**Os04g0462900 (Prohibitin), Oryza sativa**

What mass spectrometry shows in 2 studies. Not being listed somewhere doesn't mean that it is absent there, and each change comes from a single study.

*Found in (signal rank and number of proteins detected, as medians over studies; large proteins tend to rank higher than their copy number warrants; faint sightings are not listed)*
  shoot — no. 520 of 4300 (1 study)
  shoot (Oryza sativa with Rhizoctonia solani) — no. 550 of 4300 (1 study)
  leaf — no. 3200 of 6200 (1 study)

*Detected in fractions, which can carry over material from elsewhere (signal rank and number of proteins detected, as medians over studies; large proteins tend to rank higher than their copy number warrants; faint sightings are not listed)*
  shoot, extracellular vesicles (Oryza sativa with Rhizoctonia solani) — no. 210 of 3300 (1 study)
  shoot, extracellular vesicles — no. 350 of 3900 (1 study)